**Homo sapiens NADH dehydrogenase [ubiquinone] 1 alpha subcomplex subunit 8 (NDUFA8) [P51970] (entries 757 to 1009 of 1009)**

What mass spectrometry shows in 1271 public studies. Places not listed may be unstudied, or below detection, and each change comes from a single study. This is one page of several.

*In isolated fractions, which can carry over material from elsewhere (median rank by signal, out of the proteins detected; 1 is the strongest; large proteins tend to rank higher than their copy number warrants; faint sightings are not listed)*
- A549 cells, nucleus | rank 300 of 1500 (1 study)
- SH-SY5Y cells, mitochondria | rank 430 of 3000 (1 study)
- MDA-MB-231 cells, nucleus | rank 550 of 4600 (1 study)
- KG-1a cells, SMA-resistant membranes | rank 420 of 2700 (1 study)
- IMR-5 cells, plasma membrane | rank 570 of 4500 (1 study)
- brain white matter, myelin | rank 570 of 4600 (1 study)
- NCI-H358 tumoroids, extracellular matrix extract | rank 430 of 2500 (1 study)
- substantia nigra, synaptosomes | rank 280 of 1100 (1 study)
- U2OS cells, nucleus | rank 340 of 1600 (1 study)
- fibroblasts, mitochondria-enriched membranes | rank 520 of 3100 (1 study)
- MDS-L cells, nucleus | rank 460 of 2400 (1 study)
- HEK293F cells, microsomes | rank 560 of 3500 (1 study)
- NCCIT cells, membranes | rank 600 of 3400 (1 study)
- HL-60 cells, SMA-resistant membranes | rank 380 of 1400 (1 study)
- NB-EBC1 cells, plasma membrane | rank 740 of 5000 (1 study)
- retinal pigment epithelium, mitochondria-enriched fraction | rank 680 of 4100 (1 study)
- HEK293F cells, nucleus | rank 780 of 5100 (1 study)
- lung adenocarcinoma cell lines, membranes | rank 520 of 2200 (1 study)
- umbilical vein endothelial cells, mitochondria | rank 600 of 2900 (1 study)
- trophectoderm stem cells, nanovesicles | rank 510 of 2100 (1 study)
- DOK cells, migrasomes | rank 540 of 2300 (1 study)
- U2OS cells, mitochondria | rank 520 of 2100 (1 study)
- aorta, heparin cation exchange peak | rank 500 of 1900 (1 study)
- U2OS cells, microtubule-enriched residue | rank 620 of 2800 (1 study)
- MDA-MB-231 cells, membranes | rank 780 of 4300 (1 study)
- iPSC-derived cardiac fibroblast matrix, decellularized extracellular matrix | rank 940 of 5700 (1 study)
- SH-SY5Y cells, extracellular neuromelanin-like granules | rank 550 of 1900 (1 study)
- HCT116 cells, nucleus | rank 770 of 3500 (3 studies, 620 to 1300)
- K562 cells, mitochondria | rank 740 of 3100 (1 study)
- cerebral cortex, microvessels | rank 1000 of 6100 (1 study)
- HEK293 cells, nucleoplasm | rank 790 of 3400 (1 study)
- K562 cells, lysosomes | rank 830 of 3700 (1 study)
- NBL-S cells, plasma membrane | rank 950 of 4800 (1 study)
- pancreatic cancer cell lines, nucleus | rank 750 of 2800 (1 study)
- U2OS cells, chromatin | rank 930 of 4400 (2 studies, 890 to 980)
- spinal cord, synaptoneurosomes | rank 1100 of 5500 (1 study)
- 16HBE14o- cells, microvesicles | rank 930 of 3800 (1 study)
- fetal cortex cerebroids, soluble ECM fraction | rank 840 of 2800 (1 study)
- glioblastoma cells, mitochondria-associated membranes | rank 1400 of 7500 (1 study)
- HEK293 cells, soluble fraction | rank 1100 of 4300 (1 study)
- HCT116 cells, membranes | rank 1000 of 3800 (1 study)
- hippocampus, RIPA buffer extract | rank 1100 of 4200 (1 study)
- foreskin fibroblasts, nucleus | rank 1200 of 4500 (1 study)
- BLaER1 cells, chromatin | rank 1300 of 4800 (1 study)
- LAPC-4 cells, extracellular vesicles | rank 1400 of 5600 (1 study)
- cerebral cortex, synaptoneurosomes | rank 1400 of 5400 (1 study)
- foreskin fibroblasts, cytoplasm | rank 1500 of 5900 (1 study)
- IMR-90 cells, insoluble fraction | rank 1700 of 7300 (1 study)
- IMR-90 cells, soluble fraction | rank 1800 of 7100 (1 study)
- engineered vascular tissue, soluble extract | rank 1900 of 8100 (1 study)
- fibroblasts, organelles | rank 2000 of 6700 (1 study)

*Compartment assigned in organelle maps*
- mitochondrion | U2OS cells, NCI-H1568 cells, NCI-H1975 cells, NCI-H2009 cells, NCI-H727 cells, Flp-In 293 cells, MRC-5 cells, HFFF2 cells, fibroblasts, liver, HEK293 cells, SGBS adipocytes, THP-1 cells, iNeurons, iPSC-CMs, A549 cells

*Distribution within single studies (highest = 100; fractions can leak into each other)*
- SK-BR-3 cells 100, LCC2 cells 84, MCF7 cells 75, HCC1187 cells 64, down to HCC70 cells 51
- cortical neurons 100, neural progenitor cells 30, induced pluripotent stem cells 19
- Kupffer cells 100, hepatocytes 92, hepatic stellate cells 20, liver sinusoidal endothelial cells 18
- RKO cells 100, HT-29 cells 56, induced pluripotent stem cells 39
- HL-60 cells 100, MV4-11 cells 76, MOLM-13 cells 75, EOL-1 cells 73, down to PL-21 cells 24
- COG-LL-402h cells 100, COG-LL-355h cells 94, MN-60 cells 92, MHH-CALL-4 cells 89, down to HPB-ALL cells 46
- KYSE-270 cells 100, TT cells 49, SU.86.86 cells 42, COR-L24 cells 27
- fractions of trophectoderm stem cells: nanovesicles 100, whole 32, extracellular vesicles 9
- HepG2 cells 100, SNU-182 cells 66, Huh7 cells 66, Hep3B cells 60, down to HuH-6 cells 36
- NCI-H1975 cells 100, SK-MEL-2 cells 79, NCI-H2030 cells 78, K562 cells 76, down to LPS141 cells 49
- SW1990 cells 100, AsPC-1 cells 46, PANC-1 cells 45, MIA PaCa-2 cells 35, down to Panc 10.05 cells 6
- HepG2 cells 100, SNU-182 cells 66, Huh7 cells 66, Hep3B cells 60, down to PH5CM-LTb1 cells 21
- NBL-S cells 100, SH-SY5Y cells 83, NLF cells 48
- A2780 cells 100, OVSAHO cells 100, CaOV3 cells 78, JHOC-5 cells 67, down to KURAMOCHI cells 28
- MCF10A cells 100, BT-549 cells 48, MDA-MB-231 cells 25
- fractions of MDA-MB-231 cells: blebbisomes 100, motile vesicles 73, large extracellular vesicles 17

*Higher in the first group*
- human 1BR3-hTERT immortalized fibroblasts | 6 Gy irradiation (48 h) vs untreated, in PBRM1 knockout cells | 1.7× (n=2)
- human 22Rv1 prostate cancer cells vs human RWPE-1 benign prostate epithelial cells | 22Rv1 prostate cancer cells vs benign RWPE-1 cells, both in MEM | 1.5× (n=3)
- human A375 melanoma cells | gemcitabine (20 nM, 24 h) vs untreated | 1.8× (n=3)
- human A375 melanoma cells | vemurafenib (24 h) vs untreated | 2× (n=3)
- human A549 cells | PR8 wild-type influenza A virus infection vs mock | 1.6× (n=6)
- human A549 cells | PR8 virus with NS1 F103/M106 infection vs mock | 1.6× (n=6)
- human ASC/TERT1 adipose-derived mesenchymal stem cells carrying an empty vector | osteogenic induction for 14 days vs growth medium (day 0), mock control cells | 1.8× (n=3)
- primary human brain astrocytes cultured from healthy cortical tissue | SARS-CoV-2 infection vs mock | 1.5× (n=3)
- primary human brain astrocytes cultured from healthy cortical tissue | HIV-1 and SARS-CoV-2 co-infection vs mock | 1.6× (n=3)
- human bone marrow-derived mesenchymal stromal cells expanded in culture | adipogenic differentiation (14 days) vs undifferentiated | 2.7× (n=5)
- cortical neurons differentiated from human induced pluripotent stem cells vs neural progenitor cells differentiated from human induced pluripotent stem cells | neurons vs neural progenitor cells | 2.8× (n=6)
- 10-week cortical organoids differentiated from human induced pluripotent stem cells vs human induced pluripotent stem cells (UCLiOO017-A-1 line) | cortical organoids (IDMA medium) vs undifferentiated iPSCs | 4.1× (n=3)
- 10-week cortical organoids differentiated from human induced pluripotent stem cells vs human induced pluripotent stem cells (UCLiOO017-A-1 line) | cortical organoids (BrainPhys medium) vs undifferentiated iPSCs | 3.6× (n=3)
- normal human dermal fibroblasts cultured in vitro | conversion into adipocyte-like cells vs non-converted fibroblasts | 2.7× (n=6)
- human neocortex-derived neuroepithelial stem cell cultures | 60 days of differentiation vs undifferentiated stem cells | 1.7× (n=3)
- human neocortex-derived neuroepithelial stem cell cultures | 90 days of differentiation vs undifferentiated stem cells | 1.5× (n=3)
- adipocytes differentiated in culture from stromal vascular fraction cells of human subcutaneous adipose tissue | rosiglitazone vs solvent control | 3.2× (n=7)
- human GSC456 glioblastoma stem cells | YRDC knockdown vs control knockdown, both in high threonine medium | 1.3× (n=4)
- human HEK293 cells | AOX expression in COX6B1 knockout vs COX6B1 knockout | 1.7× (n=3)
- NP-40-insoluble fraction of human IMR90 lung fibroblasts | replicative senescent vs proliferative, both ATP-supplemented | 2.2× (n=4)
- human hiPSC-derived Ngn2-induced neurons vs human hiPSCs | Ngn2-induced neurons (18 days) vs hiPSCs | 1.8× (n=2)
- H9 human embryonic stem cells differentiating into induced neurons by NGN2 induction | day 8 vs day 0 of neuronal differentiation | 1.3× (n=2)
- H9 human embryonic stem cells differentiating into induced neurons by NGN2 induction | day 10 vs day 0 of neuronal differentiation | 1.7× (n=2)
- H9 human embryonic stem cells differentiating into induced neurons by NGN2 induction | day 12 vs day 0 of neuronal differentiation | 1.7× (n=2)
- day-12 induced neurons derived from human H9 embryonic stem cells | FAM134A/C double knockout vs wild type | 1.3× (n=3); this study has 3 more such comparisons
- human iPSC-derived NGN2-induced glial-free excitatory neurons (igNeurons) differentiated from iPSCs | day 40 neurons vs undifferentiated iPSCs | 2.1× (n=3)
- human iPSC-derived cardiomyocytes | day 60 vs day 5 of maturation, wild type | 5.7× (n=3)
- human Ff-I01 iPSCs differentiated into hepatocyte-like cells in 2D culture | day 7 of differentiation vs day 0 iPSCs | 1.6× (n=3)
- human Ff-I01 iPSCs differentiated into hepatocyte-like cells in 2D culture | day 17 of differentiation vs day 0 iPSCs | 2× (n=2)
- human K029A melanoma cells | chronic BRAF-inhibitor resistant vs parental, both DMSO-treated | 1.7× (n=3)
- human K562 cells with SNORD127 gene inactivated | PMA vs untreated, in SNORD127-inactivated cells | 2× (n=3)
- human K562 cells with SNORD98 gene inactivated | PMA vs untreated, in SNORD98-inactivated cells | 1.6× (n=4)
- NP-40-soluble proteins of human K562 cells | heat shock (1 h recovery) vs mock shock | 1.3× (n=3)
- immortalized human KM155C25 skeletal muscle satellite cells | differentiation day 2 (48 h) vs proliferating myoblasts (day -1) | 1.4× (n=3)
- immortalized human KM155C25 skeletal muscle satellite cells | differentiation day 4 (96 h) vs proliferating myoblasts (day -1) | 1.3× (n=3)
- human LNCaP prostate cancer cells vs human RWPE-1 benign prostate epithelial cells | LNCaP prostate cancer cells vs benign RWPE-1 cells, both in MEM | 2.5× (n=3)
- human MCF7 breast cancer cells | miR-200c knockout vs wild type, both treated with 5 µM doxorubicin for 6 h | 1.5× (n=3)
- human MDA-MB-231 breast cancer cells | palbociclib (7 days) vs DMSO, in serum-containing medium | 1.5× (n=2)
- human MDA-MB-231 breast cancer cells | palbociclib (7 days) vs DMSO, serum-free medium for the last 24 h | 1.7× (n=3)
- immortalized human skeletal muscle cells (7304.1 line) in differentiation medium vs immortalized human skeletal muscle cells (7304.1 line) in proliferation medium | differentiation medium vs proliferation medium | 1.7× (n=3)
- primary human myotubes differentiated in culture from skeletal muscle myoblasts in serum-free medium | IGF1 supplementation vs none, day 9 of differentiation | 1.5× (n=4)
- primary human myotubes differentiated in culture from skeletal muscle myoblasts in serum-free medium | IGF1 supplementation vs none, day 10 of differentiation | 1.8× (n=4)
- pancreatic cells differentiated in vitro from human embryonic stem cell line HUES8 | day 59 duct-like organoids vs day 13 pancreatic progenitors | 1.6× (n=3)
- human PaTu-8902 pancreatic cancer cells | 500 nM brequinar (7 days) vs DMSO | 1.5× (n=3)
- human PaTu-8988T pancreatic cancer cells | 5 uM brequinar (24 h) vs DMSO | 1.3× (n=3)
- human SH-SY5Y neuroblastoma cells | retinoic acid in 10% FBS for 6 days vs undifferentiated | 2.1× (n=3)
- human SH-SY5Y neuroblastoma cells | retinoic acid in 3% FBS for 6 days vs undifferentiated | 1.7× (n=3)
- human SH-SY5Y neuroblastoma cells | retinoic acid then retinoic acid plus TPA in 3% FBS for 6 days vs undifferentiated | 1.5× (n=3)
- vastus lateralis skeletal muscle of adult men | long-term endurance training vs untrained, in men | 1.3× (n=9)
- vastus lateralis skeletal muscle of adult women | long-term endurance training vs untrained, in women | 1.4× (n=8)
- human SW1222 colorectal cancer cells | hypoxia vs normoxia, both at pH 7.4 | 2.5× (n=3)
- human SW620 colorectal cancer cells | oxaliplatin vs untreated, both with OGT knockdown | 1.8× (n=3)
- human SW620 colorectal adenocarcinoma cells vs human SW480 colorectal adenocarcinoma cells | SW620 vs SW480 cells | 1.4× (n=3)
- intact dorsal forebrain-enriched telencephalic organoids grown from human H9 embryonic stem cells | day 60 vs day 40 | 1.4× (n=3)
- PMA-differentiated human THP-1 macrophages | MVA infection (12 h) vs mock-infected (12 h) | 1.4× (n=2)
- PMA-differentiated human THP-1 macrophages vs human THP-1 cells | PMA-differentiated M0 macrophages vs undifferentiated THP-1 monocytes | 1.8× (n=3)

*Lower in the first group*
- human A375 melanoma cells | riboflavin-deficient vs 1 µM riboflavin medium, 144 h | 2.1× (n=5)
- human acute myeloid leukaemia cells | TGS1 knockdown vs control shRNA | 1.7× (n=3)
- primary B cells isolated from human peripheral blood and cultured | EBV infection (2 days) vs uninfected | 1.4× (n=3)
- primary B cells isolated from human peripheral blood and cultured | EBV infection (4 days) vs uninfected | 1.5× (n=3)
- primary B cells isolated from human peripheral blood and cultured | EBV infection (7 days) vs uninfected | 1.5× (n=3)
- primary B cells isolated from human peripheral blood and cultured | EBV infection (14 days) vs uninfected | 1.3× (n=3)
- large extracellular vesicles isolated from blood plasma of healthy adults | 7 days storage vs immediate processing, citrate tube | quantified only in Citrate 0 d (n=3)
- primary human brain microvascular endothelial cells | paraquat (100 µM, 24 h) vs untreated | 1.7× (n=3)
- human BT-549 breast cancer cells vs human MCF-10A breast epithelial cells | BT-549 triple-negative breast cancer cells vs non-tumorigenic MCF-10A cells | 2.1× (n=9)
- human BxPC-3 pancreatic ductal adenocarcinoma cells | RS-35d (20 µM, 24 h) vs DMSO vehicle | 1.5× (n=3)
- cultured human cancer cells | IMT1 (48 h) vs untreated | 1.8× (n=5)
- cultured human cancer cells | IMT1 (96 h) vs untreated | 2.7× (n=5)
- human cerebral organoids derived from stem cells | day 43 vs day 0 of differentiation | 1.4× (n=4)
- human cerebral organoids derived from stem cells | day 70 vs day 0 of differentiation | 1.5× (n=4)
- human cerebral organoids derived from stem cells | day 120 vs day 0 of differentiation | 1.6× (n=4)
- colon tissue from colorectal cancer patients | colorectal cancer tumor vs adjacent normal tissue | 1.7× (n=45)
- colorectal adenocarcinoma tissue of colorectal cancer patients vs colonic mucosa of colorectal cancer patients | colorectal adenocarcinoma vs matched benign colonic mucosa | 1.6× (n=15)
- esophageal biopsies from humans | Barrett's esophagus vs normal esophagus | 2.2× (n=5)
- human HAP1 cells | USP18 knockout vs wild type, both treated with IFN | 1.8× (n=3)
- human HAP1 cells | IFNα2a vs untreated, in USP18 knockout | 1.8× (n=3)
- left ventricular heart tissue of humans | Barth syndrome vs non-failing donors | 2.7× (n=13)
- human HEK293 cells | MRPS27 knockout vs wild type | 2.2× (n=4)
- human HEK293 cells | MRPS31 knockout vs wild type | 3.2× (n=4)
- human HEK293 Flp-In T-REx cells | ATP5MG-tFT expression vs no fusion protein | 1.7× (n=4)
- mitochondria isolated from human HEK293 cells | GTPBP8 knockout vs wild type | 2.5× (n=3)
- human HEK293 cells | COX6B1 knockout vs wild type | 2.6× (n=3)
- human HEK293 cells | ATP5F1B knockout vs wild type | 2.7× (n=3)
- human HEK293 cells | SDHA knockout vs control | 1.8× (n=3)
- human HEK cells with inducible His-tagged SPG7 | doxycycline-induced SPG7 E409Q vs uninduced (DMSO) | 1.7× (n=5)
- human HEK293T cells | NDUFA8 knockout vs wild type | 7.4× (n=3)
- human HEK293T cells | NDUFS2 knockout vs wild type | 1.6× (n=3)
- human HEK293T cells | MG132 vs DMSO in complete medium | 1.5× (n=4)
- immature hepatocytes (day 16 of differentiation) derived from human embryonic stem cells | HNF4A DNA-binding domain deletion vs wild type, at day 16 | 1.9× (n=4)
- human HT-1080 fibrosarcoma cells | elesclomol with CuCl2 vs vehicle (DMSO) | 1.5× (n=3)
- human NGN3-inducible iPSC-derived neurons (NGN3m line) differentiated in culture | day 1 vs day 0 of doxycycline-induced NGN3 differentiation | 1.6× (n=3)
- lysosomes isolated by Lyso-IP from human K562 CRISPRi cells (total lysosomal extract) | MYLIP knockdown vs non-targeting control | 1.3× (n=3)
- human K562 cells stably transduced with a lentiviral vector | LIN28A overexpression vs empty vector | 1.4× (n=3)
- kidney organoids differentiated from human induced pluripotent stem cells | day 34 vs day 22 of differentiation | 1.9× (n=3)
- liver tissue from patients with hepatocellular carcinoma | hepatocellular carcinoma tumor vs adjacent non-tumor tissue | 2.7× (n=124)
- membrane proteins from human lung adenocarcinoma cell lines | CL1-5 cell line vs CL1-0 cell line | 2.5× (n=3)
- human MDA-MB-231 triple-negative breast cancer cells | TR-57 (150 nM, 48 h) vs DMSO vehicle | 3.4× (n=11)
- human MDA-MB-231 breast cancer cells vs human MCF-10A breast epithelial cells | MDA-MB-231 triple-negative breast cancer cells vs non-tumorigenic MCF-10A cells | 3.9× (n=9)
- hSYN1::dTomato-positive cells FACS-sorted from telencephalic organoids grown from human H9 dual reporter stem cells | day 120 vs day 40 in hSYN1::dTomato+ neurons | 1.3× (n=3)
- human high-grade serous ovarian cancer cells | BCL2 inhibitor (72 h) vs DMSO | 1.8× (n=3)
- formalin-fixed paraffin-embedded pancreas tissue from people | pancreatic ductal adenocarcinoma vs normal | 1.8× (n=9)
- human induced pluripotent stem cell-derived retinal pigment epithelium monolayers | 48 h after enzymatic dissociation vs undissociated monolayer | 1.3× (n=3)
- human pluripotent stem cells differentiating into cerebral organoids | 4 days vs 0 min of differentiation | 1.3× (n=4)
- human U1 promonocytic cells latently infected with HIV-1 | prostratin vs untreated | 1.4× (n=3)
- human U1 promonocytic cells latently infected with HIV-1 | DON vs untreated | 1.4× (n=3)
- human U1 promonocytic cells latently infected with HIV-1 | DON plus prostratin vs untreated | 1.9× (n=3)

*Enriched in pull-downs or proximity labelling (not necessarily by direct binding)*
- anti-FLAG pull-downs from human 293 cells transfected with FLAG-AK2 vs anti-FLAG pull-downs from human 293 cells transfected with empty vector | FLAG-AK2 pull-down vs empty vector pull-down, both SDA crosslinked in cells | 2.3× (n=3)
- anti-HA pull-downs from human A549 cells expressing HA-tagged viral proteins | HA-SARS-CoV ORF9b pull-down vs control pull-down | 2.4× (n=4)
- pull-downs with NeutrAvidin beads from lysates of human bone marrow stromal cells | sHA1 pull-down vs biotin alone | 2.5× (n=5)
- pull-downs with NeutrAvidin beads from lysates of human bone marrow stromal cells | 6psHA pull-down vs biotin alone | 2.5× (n=5)
- anti-FLAG pull-downs from human cultured cells | COX4-Flag pull-down vs COA7 knockout control | 5.8× (n=3)
- anti-FLAG pull-downs from DSP cross-linked human cultured cells | COA7-Flag pull-down vs wild-type control pull-down, galactose medium | quantified only in COA7-Flag galactose (n=3)
- anti-FLAG pull-downs from human cultured cells | TMEM126A-Flag pull-down vs wild-type control, digitonin | 12× (n=3)
- streptavidin pull-downs from human cultured cells expressing BirA*-Flag fusions | PHB2-BirA*-Flag pull-down vs BirA*-Flag alone | 280× (n=3)
- streptavidin pull-downs of mitochondrial fractions from human cultured cells expressing TurboID (BF) fusions | NDUFA9 pull-down vs mitochondrial-targeted control, empty vector, DMSO | 2.1× (n=3)
- streptavidin pull-downs of BioID-labelled proteins from human Flp-In T-REx 293 cells | PIH1D1 BioID vs EGFP BioID, with FBS | quantified only in PIH1D1 FBS (n=3)
- streptavidin pull-downs of BioID-labelled proteins from human Flp-In T-REx 293 cells | RPAP3 BioID vs EGFP BioID, starvation | 2.9× (n=3)
- GFP-Trap pull-downs from human HEK-293 T-REx Flp-In cells | GFP-METTL9 pull-down vs GFP alone | 11× (n=3)
- anti-FLAG pull-downs from human HEK293 cells | Flag-OCIAD2 pull-down vs control | 10× (n=3)
- anti-FLAG pull-downs from human HEK293 cells | FLAG-SFXN4 pull-down vs control pull-down | 15× (n=3)
- anti-FLAG pull-downs from human HEK293 cells | COX4-FLAG pull-down vs untagged control | 4.7× (n=3)
- anti-HA immunoprecipitates from human HEK293 Flp-In T-REx cells lysed under native conditions | HA-ALR pull-down vs mock pull-down | quantified only in ALR-HA (n=4)
- anti-HA immunoprecipitates from human HEK293 Flp-In T-REx cells lysed under denaturing conditions | HA-ALR pull-down vs mock pull-down | quantified only in ALR-HA (n=4)
- Strep pull-downs from human HEK Flp-In T-REx cells expressing MIA40-Strep vs Strep pull-downs from human HEK Flp-In T-REx cells expressing no bait (mock) | MIA40-Strep pull-down vs mock control pull-down | 34× (n=8)
- anti-HA pull-downs from human HEK293 cells | CPOX-HA pull-down vs mock | 2.7× (n=4)
- antibody-guided proximity-labeling pull-downs from human HEK293T cells | anti-SSBP1 antibody vs control IgG | quantified only in SSBP1 antibody (n=3)
- antibody-guided proximity-labeling pull-downs from human HEK293T cells | anti-TOMM20 antibody vs control IgG | 13× (n=3)
- anti-FLAG pull-downs from human HEK293T cells | NDUFAB1-FLAG pull-down vs wild-type control pull-down | 3.3× (n=3)
- anti-FLAG pull-downs from human HEK293T cells | MCU-Flag pull-down vs control pull-down | quantified only in MCU-Flag (n=2)
- probe-labelled, click-enriched proteins from human HEK293T cells overexpressing ZDHHC7 | ZDHHC7(L57G) vs wild-type ZDHHC7, both labelled with 20-Bz probe | 2.1× (n=4)
- streptavidin pull-downs from human HEK293T (Flp-In T-REx 293) cells with tetracycline-induced expression of the biotin ligase BirA*, grown with biotin | PSMA4-BirA* pull-down vs BirA* alone | 2.4× (n=4)
- streptavidin pull-downs from human HEK293T (Flp-In T-REx 293) cells with tetracycline-induced expression of the biotin ligase BirA*, grown with biotin | PSMC2-BirA* pull-down vs BirA* alone | 5.8× (n=4)
- streptavidin pull-downs of biotinylated proteins from human HEK293T cells expressing BioID-Myc constructs | BioID-Myc-EYA4 pull-down vs BioID-Myc alone | 3.7× (n=4)
- streptavidin pull-downs of biotinylated proteins from human HEK-293T cells transduced with lentiviral constructs | TurboID::SQSTM1 pull-down vs TurboID alone | 5.8× (n=4)
- anti-HA pull-downs from FBXO31-knockout human HEK293T cells expressing HA-FBXO31(ΔF-box, D334N) vs FBXO31-knockout human HEK293T cells without HA-tagged bait, anti-HA pull-downs | HA-FBXO31(ΔF-box, D334N) pull-down vs no-bait control, untreated cells | 2.1× (n=3)
- Strep-Tactin XT pull-downs from human HEK293T cell lysate | E6AP-Ub conjugate pull-down vs ubiquitin bait pull-down | quantified only in E6AP-Ub bait (n=3)
- anti-FLAG pull-downs from mitochondria of human HEK293T cells | TOMM22-FLAG pull-down vs empty vector pull-down, both after tBu-PhoX crosslinking | 2.8× (n=5)
- streptavidin pull-downs from methanol-fixed human HEK293T cells expressing profilin 1 variants, labelled in trans with antibody-APEX2 | SunTag-tagged PFN1 C71G vs untagged PFN1 C71G | 2.4× (n=3)
- anti-FLAG pull-downs from human HEK293T cells expressing dCas9 and a CXCR4-targeting gRNA | MCP-BEL1-VP16x2 pull-down vs unfused MCP pull-down | quantified only in BEL1-VP16x2 (n=4)
- anti-FLAG pull-downs from human HEK293T cells expressing dCas9 and a CXCR4-targeting gRNA | MCP-VP16x2-BEL1 pull-down vs unfused MCP pull-down | quantified only in VP16x2-BEL1 (n=4)
- anti-His pull-downs from human HEK293T Flp-In T-REx cells after DSP cross-linking and digitonin lysis | AFG3L2-His pull-down vs cells without His-tagged bait | 13× (n=4)
- anti-His pull-downs from human HEK293T Flp-In T-REx cells after DSP cross-linking and digitonin lysis | AFG3L2 E408Q-His pull-down vs cells without His-tagged bait | 11× (n=4)
- anti-FLAG pull-downs from human Huh7 cells | ATG7(2) pull-down vs empty vector pull-down | 2.1× (n=3)
- anti-FLAG pull-downs from human Huh7 cells | ATG7(2) pull-down vs uninduced control pull-down | 3.3× (n=3)
- GFP-Trap pull-downs from lentivirally transduced human HUVECs | mEGFP-SEC22B pull-down vs mEGFP alone pull-down | 63× (n=3)
- streptavidin pull-downs with biotinylated monobodies from human K562 cell lysate | D-DAM21 pull-down vs L-DAM21 pull-down | 3.6× (n=3)
- RIME pull-downs from human LNCaP prostate cancer cells | ARNTL pull-down vs IgG, cells in FBS | quantified only in ARNTL FBS (n=4)
- RIME pull-downs from human LNCaP prostate cancer cells | ARNTL pull-down vs IgG, cells treated with enzalutamide for 48 h | quantified only in ARNTL enzalutamide (n=4)
- human Group 3 medulloblastoma cells | NDP52 IP vs control IP, both irradiated | 3× (n=3)
- APEX2 proximity-labelling streptavidin pull-downs from human U2OS Flp-In T-REx cells expressing mitochondria-anchored FRB-FIS1 | APEX2-ULK1 wild type vs APEX2 alone, both tethered to mitochondria | 3.9× (n=3)
- APEX2 proximity-labelling streptavidin pull-downs from human U2OS Flp-In T-REx cells expressing mitochondria-anchored FRB-FIS1 | APEX2-ULK1-K46I vs APEX2 alone, both tethered to mitochondria | 4.8× (n=3)

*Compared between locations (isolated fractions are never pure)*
- Homo sapiens | embryonal carcinoma cells vs foreskin fibroblasts | 1.5× lower (n=3)
- guanidine-HCl extracts of thoracic aortic aneurysm tissue from patients | heparin cation exchange peak vs protein extract | 13× higher (n=4)
- extracellular vesicles isolated by density gradient from postmortem brain tissue of individuals with Alzheimer's disease | density fraction 4 (endo-lysosomal-enriched EVs) vs fraction 1 (plasma membrane-enriched EVs) | 2.2× higher (n=8)
- extracellular vesicles isolated by density gradient from postmortem brain tissue of individuals with Alzheimer's disease | density fraction 7 (mitochondria-enriched EVs) vs fraction 4 (endo-lysosomal-enriched EVs) | 8.2× higher (n=8)
- extracellular vesicles isolated by density gradient from postmortem brain tissue of individuals with Alzheimer's disease | density fraction 8 vs fraction 1 | 20× higher (n=5)
- Homo sapiens CD4+ T cells | membrane/organelle fraction vs cytosol, resting cells | 3.2× higher (n=3)
- Homo sapiens | embryonic stem cells vs foreskin fibroblasts | 1.7× lower (n=3)
- Homo sapiens HEK293F cells | nuclear fraction vs cytoplasmic fraction | 3.9× higher (n=4)
- Homo sapiens | hepatic stellate cells vs hepatocytes | 3.2× lower (n=3)
- Homo sapiens | HepG2 cells vs PH5CH hepatocytes | 2.3× higher (n=3)
- Homo sapiens | HT-29 cells vs iPSCs | 1.4× higher (n=3)
- Homo sapiens | HUVECs vs iPSCs | 2.1× higher (n=3)
- extracellular vesicles from conditioned medium of human Jurkat cells | 30,000 g pellet vs 10,000 g pellet | 4.9× lower (n=3)
- extracellular vesicles from conditioned medium of human Jurkat cells | 100,000 g pellet vs 10,000 g pellet | 8.7× lower (n=3)
- Homo sapiens | KURAMOCHI vs OVSAHO cells | 3.5× lower (n=6)
- Homo sapiens | KURAMOCHI vs NIHOVCAR3 cells | 2.3× lower (n=6)
- Homo sapiens | KURAMOCHI vs CAOV3 cells | 2.8× lower (n=6)
- Homo sapiens | liver sinusoidal endothelial cells vs hepatocytes | 5.3× lower (n=3)
- Homo sapiens | low-density vs normal-density neutrophils, both from G-CSF-treated donors | 13× higher (n=6)
- extracellular vesicles from human MDA-MB-231 breast cancer cells | MoVes vs small EVs | quantified only in MoVes (n=3)
- Homo sapiens | hSYN1::dTomato+ neurons vs SOX2::EGFP+ progenitors at day 60 | 1.5× higher (n=3)
- Homo sapiens | hSYN1::dTomato+ neurons vs SOX2::EGFP+ progenitors at day 90 | 1.6× higher (n=3)
- Homo sapiens | stroma vs tumor epithelium | 2× lower (n=15)
- Homo sapiens | RKO cells vs iPSCs | 2.5× higher (n=3)
- Homo sapiens | SCC-25 cells vs HSC-6 cells | 1.8× lower (n=3)
- Homo sapiens skeletal muscle fibers | fast-twitch vs slow-twitch fibers, before training | 1.6× lower (n=5)
- Homo sapiens | skull vs pelvis | 1.6× lower (n=15)
- Homo sapiens | subacromial bursa vs supraspinatus tendon | 2.3× higher (n=7)
- human SW620 colorectal cancer cells | small membrane-bound remnants vs cell lysate | quantified only in SW620 lysate (n=3)
- Homo sapiens trophectoderm stem cells | extracellular vesicles vs whole cell lysate | 3.4× lower (n=6)
- laser-microdissected formalin-fixed post-mortem human brain tissue | white matter vs cortex in control brain | 2.1× lower (n=3)

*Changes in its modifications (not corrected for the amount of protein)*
- K106 ubiquitylation (diGly remnant) (P51970): human HAP1 cells | GCN2 knockout vs AAVS1 control, both treated with azacytidine (4 h) | 3.5× lower (n=3)
- K106 GlyGly(K) remnant of ubiquitin and ISG15 conjugation (P51970): lipid droplets isolated from oleic acid-treated, Mycobacterium tuberculosis-infected human THP-1 macrophages | ISG15 knockdown vs control | 1.8× higher (n=3)
- K65 ubiquitination (diGly remnant on lysine) (P51970): human SH-SY5Y cells | CCNF knockout vs wild type | 1.7× higher (n=4)